== Interferon-gamma response of human umbilical vein endothelial cells ==

Human umbilical vein endothelial cells (HUVEC) are the most widely used cultured endothelial model. Here they were either left untreated or stimulated with interferon-gamma. The cytokine acts through JAK–STAT1 and the transcription factor IRF1 to induce interferon-stimulated genes.

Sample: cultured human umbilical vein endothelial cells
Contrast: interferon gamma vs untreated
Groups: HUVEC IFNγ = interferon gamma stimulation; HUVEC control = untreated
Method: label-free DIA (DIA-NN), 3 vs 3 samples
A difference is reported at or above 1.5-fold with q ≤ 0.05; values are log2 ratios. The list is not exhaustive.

Of 8417 proteins tested, 129 were higher and 18 lower in “HUVEC IFNγ” than in “HUVEC control”.

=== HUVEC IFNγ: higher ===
C-X-C motif chemokine 10 (CXCL10): +7.2, 3/3 agree; Guanylate-binding protein 1 (GBP1): +5.4, 3/3 agree; Guanylate-binding protein 4 (GBP4): +4.9, 3/3 agree; Interferon-induced protein with tetratricopeptide repeats 3 (IFIT3): +4.8, 3/3 agree; 2'-5'-oligoadenylate synthase 2 (OAS2): +4.8, 3/3 agree; Guanylate-binding protein 7 (GBP7/GBP4): +4.5, 3/3 agree; Antigen peptide transporter 1 (TAP1): +3.9, 3/3 agree; UMP-CMP kinase 2, mitochondrial (CMPK2): +3.8, 3/3 agree; Interferon-induced protein with tetratricopeptide repeats 2 (IFIT2): +3.8, 3/3 agree; Proteasome subunit beta type-9 (PSMB9): +3.7, 3/3 agree; Apolipoprotein L2 (APOL2): +3.6, 3/3 agree; Antiviral innate immune response effector IFIT1 (IFIT1): +3.5, 3/3 agree; Antigen peptide transporter 2 (TAP2): +3.4, 3/3 agree; Apolipoprotein L3 (APOL3): +3.4, 3/3 agree; Tryptophan--tRNA ligase, cytoplasmic (WARS1): +3.4, 3/3 agree; XIAP-associated factor 1 (XAF1): +3.3, 3/3 agree; Interferon-induced protein 44 (IFI44): +3.3, 3/3 agree; Guanylate-binding protein 2 (GBP2): +3.3, 3/3 agree; Alpha-protein kinase 1 (ALPK1): +3.2, 3/3 agree; HLA class I histocompatibility antigen, B alpha chain (HLA-B): +3.1, 3/3 agree; Actin filament-associated protein 1-like 2 (AFAP1L2): +3.0, 3/3 agree; Proteasome subunit beta type-10 (PSMB10): +3.0, 3/3 agree; Programmed cell death 1 ligand 1 (CD274): +2.8, 3/3 agree; Protein mono-ADP-ribosyltransferase PARP14 (PARP14): +2.7, 3/3 agree; Sp110 nuclear body protein (SP110): +2.7, 3/3 agree.
Dihydropyrimidine dehydrogenase [NADP(+)] (DPYD): +2.7, 3/3 agree; Signal transducer and activator of transcription 1-alpha/beta (STAT1): +2.7, 3/3 agree; Bone marrow stromal antigen 2 (BST2): +2.7, 3/3 agree; Thymidine phosphorylase (TYMP): +2.6, 3/3 agree; Sterile alpha motif domain-containing protein 9-like (SAMD9L): +2.6, 3/3 agree; Protein mono-ADP-ribosyltransferase PARP9 (PARP9): +2.6, 3/3 agree; CCAAT/enhancer-binding protein delta (CEBPD): +2.5, 3/3 agree; Tumor necrosis factor ligand superfamily member 10 (TNFSF10): +2.5, 3/3 agree; Tyrosine-protein kinase JAK2 (JAK2): +2.5, 3/3 agree; Hyaluronan and proteoglycan link protein 3 (HAPLN3): +2.5, 3/3 agree; Interferon-induced 35 kDa protein (IFI35): +2.4, 3/3 agree; Galectin-9 (LGALS9): +2.4, 3/3 agree; Tapasin (TAPBP): +2.4, 3/3 agree; E3 ubiquitin-protein ligase DTX3L (DTX3L): +2.4, 3/3 agree; Interferon regulatory factor 9 (IRF9): +2.4, 3/3 agree; Interleukin-15 receptor subunit alpha (IL15RA): +2.4, 3/3 agree; N-myc-interactor (NMI): +2.4, 3/3 agree; Signal transducer and activator of transcription 2 (STAT2): +2.4, 3/3 agree; Beta-2-microglobulin (B2M): +2.3, 3/3 agree; Complement factor H (CFH): +2.2, 3/3 agree; TRAF-type zinc finger domain-containing protein 1 (TRAFD1): +2.1, 3/3 agree; E3 ubiquitin-protein ligase RNF213 (RNF213): +2.1, 3/3 agree; Long-chain-fatty-acid--CoA ligase 5 (ACSL5): +2.1, 3/3 agree; Caspase-1 (CASP1): +2.1, 3/3 agree; Butyrophilin subfamily 3 member A3 (BTN3A3): +2.1, 3/3 agree.
Cytosol aminopeptidase (LAP3): +2.1, 3/3 agree; 2'-5'-oligoadenylate synthase 3 (OAS3): +2.1, 3/3 agree; Chloride intracellular channel protein 2 (CLIC2): +2.0, 3/3 agree; Deoxynucleoside triphosphate triphosphohydrolase SAMHD1 (SAMHD1): +2.0, 3/3 agree; Putative HLA class I histocompatibility antigen, alpha chain H (HLA-H/HLA-A): +2.0, 3/3 agree; Ubiquitin/ISG15-conjugating enzyme E2 L6 (UBE2L6): +2.0, 3/3 agree; Apolipoprotein L1 (APOL1): +2.0, 3/3 agree; Ubiquitin-like protein ISG15 (ISG15): +1.9, 3/3 agree; Cell adhesion molecule CEACAM1 (CEACAM1): +1.9, 3/3 agree; Probable ATP-dependent RNA helicase DDX60 (DDX60): +1.8, 3/3 agree; Interferon-induced protein with tetratricopeptide repeats 5 (IFIT5): +1.7, 3/3 agree; Heat shock protein beta-8 (HSPB8): +1.6, 3/3 agree; E3 ubiquitin-protein ligase TRIM21 (TRIM21): +1.6, 3/3 agree; VPS9 domain-containing protein 1 (VPS9D1): +1.5, 3/3 agree; NEDD8 ultimate buster 1 (NUB1): +1.5, 3/3 agree; Leucine-rich repeat and calponin homology domain-containing protein 2 (LRCH2): +1.5, 3/3 agree; Pleckstrin homology domain-containing family F member 1 (PLEKHF1): +1.5, 3/3 agree; Caspase-10 (CASP10): +1.4, 3/3 agree; Interferon-induced transmembrane protein 1 (IFITM1/IFITM3/IFITM2): +1.4, 3/3 agree; E3 ubiquitin-protein ligase RNF114 (RNF114): +1.4, 3/3 agree; Plasma protease C1 inhibitor (SERPING1): +1.4, 3/3 agree; SH3 domain-binding protein 2 (SH3BP2): +1.4, 3/3 agree; Copine-8 (CPNE8): +1.4, 3/3 agree; EGF-like repeat and discoidin I-like domain-containing protein 3 (EDIL3): +1.3, 3/3 agree; Mannosyl-oligosaccharide 1,2-alpha-mannosidase IA (MAN1A1): +1.3, 3/3 agree.
Serine/threonine-protein kinase VRK2 (VRK2): +1.3, 3/3 agree; Pannexin-1 (PANX1): +1.3, 3/3 agree; Golgi membrane protein 1 (GOLM1): +1.2, 3/3 agree; Nuclear autoantigen Sp-100 (SP100): +1.2, 3/3 agree; Interferon-induced transmembrane protein 3 (IFITM3): +1.2, 3/3 agree; Phospholipid scramblase 1 (PLSCR1): +1.1, 3/3 agree; Protein Aster-A (GRAMD1A): +1.1, 3/3 agree; Krueppel-like factor 3 (KLF3): +1.1, 3/3 agree; RanBP-type and C3HC4-type zinc finger-containing protein 1 (RBCK1): +1.1, 3/3 agree; Mixed lineage kinase domain-like protein (MLKL): +1.1, 3/3 agree; Proteasome subunit beta type-8 (PSMB8): +1.1, 3/3 agree; Cystatin-C (CST3): +1.1, 3/3 agree; TBC1 domain family member 1 (TBC1D1): +1.0, 3/3 agree; Caspase recruitment domain-containing protein 16 (CARD16): +1.0, 3/3 agree; Sterile alpha motif domain-containing protein 9 (SAMD9): +1.0, 3/3 agree; PX domain-containing protein kinase-like protein (PXK): +1.0, 3/3 agree; Nesprin-2 (SYNE2): +1.0, 3/3 agree; Vesicle-associated membrane protein 5 (VAMP5): +0.9, 3/3 agree; Solute carrier family 12 member 7 (SLC12A7): +0.9, 3/3 agree; C-myc promoter-binding protein (DENND4A): +0.9, 3/3 agree; Transforming growth factor beta activator LRRC32 (LRRC32): +0.9, 3/3 agree; 5'-3' exoribonuclease 1 (XRN1): +0.9, 3/3 agree; Ras-related protein Rab-27A (RAB27A): +0.9, 3/3 agree; Bromodomain adjacent to zinc finger domain protein 1A (BAZ1A): +0.9, 3/3 agree; StAR-related lipid transfer protein 7, mitochondrial (STARD7): +0.8, 3/3 agree.
Caspase-4 (CASP4): +0.8, 3/3 agree; Protein PML (PML): +0.8, 3/3 agree; Bromodomain adjacent to zinc finger domain protein 2A (BAZ2A): +0.8, 3/3 agree; NFX1-type zinc finger-containing protein 1 (ZNFX1): +0.8, 3/3 agree; Protocadherin Fat 4 (FAT4): +0.8, 3/3 agree; E3 ubiquitin-protein ligase TRIM22 (TRIM22): +0.7, 3/3 agree; Shiftless antiviral inhibitor of ribosomal frameshifting protein (SHFL): +0.7, 3/3 agree; PALM2-AKAP2 fusion protein (PALM2AKAP2): +0.7, 3/3 agree; SID1 transmembrane family member 2 (SIDT2): +0.7, 3/3 agree; Tripartite motif-containing protein 26 (TRIM26): +0.6, 3/3 agree; Gamma-interferon-inducible protein 16 (IFI16): +0.6, 3/3 agree; Cap-specific mRNA (nucleoside-2'-O-)-methyltransferase 1 (CMTR1): +0.6, 3/3 agree.

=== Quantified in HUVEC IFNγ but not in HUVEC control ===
HLA class II histocompatibility antigen gamma chain (CD74): 3/3 replicates; C-X-C motif chemokine 9 (CXCL9): 3/3 replicates; HLA class II histocompatibility antigen, DR alpha chain (HLA-DRA): 3/3 replicates; HLA class II histocompatibility antigen, DP alpha 1 chain (HLA-DPA1): 3/3 replicates; Epithelial-stromal interaction protein 1 (EPSTI1): 3/3 replicates; HLA class II histocompatibility antigen, DM beta chain (HLA-DMB): 3/3 replicates; HLA class II histocompatibility antigen, DO alpha chain (HLA-DOA): 3/3 replicates; Interleukin-18-binding protein (IL18BP): 3/3 replicates.
Interferon regulatory factor 1 (IRF1): 3/3 replicates; MHC class II transactivator (CIITA): 3/3 replicates; GTP cyclohydrolase 1 (GCH1): 3/3 replicates; Src kinase-associated phosphoprotein 2 (SKAP2): 3/3 replicates; Galectin-3-binding protein (LGALS3BP): 3/3 replicates; Tumor necrosis factor ligand superfamily member 13B (TNFSF13B): 3/3 replicates; Calcium homeostasis modulator protein 6 (CALHM6): 3/3 replicates; HLA class II histocompatibility antigen, DQ beta 1 chain (HLA-DQB1): 3/3 replicates.
Fractalkine (CX3CL1): 3/3 replicates.

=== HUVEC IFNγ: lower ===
Tumor necrosis factor receptor superfamily member 10D (TNFRSF10D): -3.6, 3/3 agree; Tumor necrosis factor receptor superfamily member 10B (TNFRSF10B): -2.2, 3/3 agree; Acyl-CoA 6-desaturase (FADS2): -1.9, 3/3 agree; Fibroblast growth factor receptor 1 (FGFR1): -1.6, 3/3 agree; Golgi-associated kinase 1B (GASK1B): -1.5, 3/3 agree; Acyl-CoA (8-3)-desaturase (FADS1): -1.4, 3/3 agree; Matrix metalloproteinase-15 (MMP15): -1.3, 3/3 agree; Transcription factor Jun (JUN): -1.2, 3/3 agree; Alpha-1,6-mannosylglycoprotein 6-beta-N-acetylglucosaminyltransferase A (MGAT5): -1.2, 3/3 agree; CD320 antigen (CD320): -1.1, 3/3 agree; Gap junction alpha-1 protein (GJA1): -1.1, 3/3 agree; Divergent protein kinase domain 2B (DIPK2B): -1.1, 3/3 agree; Complement component C1q receptor (CD93): -0.9, 3/3 agree; Protocadherin-1 (PCDH1): -0.7, 3/3 agree; LisH domain-containing protein ARMC9 (ARMC9): -0.7, 3/3 agree; Matrix metalloproteinase-14 (MMP14): -0.6, 3/3 agree.

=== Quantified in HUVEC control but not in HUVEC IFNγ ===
Mitogen-activated protein kinase kinase kinase 5 (MAP3K5): 3/3 replicates; MHC class I polypeptide-related sequence A (MICA): 3/3 replicates.

CXCL10 is the most strongly induced protein, followed by guanylate-binding proteins and IFIT family antiviral proteins. IRF1 and CIITA are detected only in treated cells, and the treated cells also gain MHC class II chains. Among the decreases are the TRAIL receptors TNFRSF10B and TNFRSF10D, the fatty acid desaturases FADS1 and FADS2, and the gap-junction protein GJA1.